rfc-1 (RFC (DNA replication factor) family), Caenorhabditis elegans [Q18841]

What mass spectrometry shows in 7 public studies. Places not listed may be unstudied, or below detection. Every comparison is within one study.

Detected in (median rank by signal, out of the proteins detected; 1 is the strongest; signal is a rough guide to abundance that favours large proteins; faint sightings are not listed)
• whole organism [rank 3300 of 5200 (2 studies, 3200 to 3500)]

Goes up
• insoluble protein aggregates from Caenorhabditis elegans | day 6 vs day 0, wild type | 2× (n=3)
• whole Caenorhabditis elegans worms | ufd-3 mutant vs wild type | 2.1× (n=3)
• whole adult Caenorhabditis elegans worms fed E. coli HT115 | adult day 12 vs adult day 2, both control RNAi | 2× (n=5)
• 1-day-old adult Caenorhabditis elegans sek-1 mutant worms | cisplatin (300 ug/ml, 6 h) vs untreated, in sek-1 mutants | 1.5× (n=4)

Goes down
• whole L1 larvae of Caenorhabditis elegans (wild type N2) | UV-B (60 mJ/cm2, 6 h) vs mock treatment | 1.6× (n=5)
• whole adult Caenorhabditis elegans worms fed E. coli HT115 | tif-1A RNAi vs control RNAi at adult day 12 | 1.7× (n=5)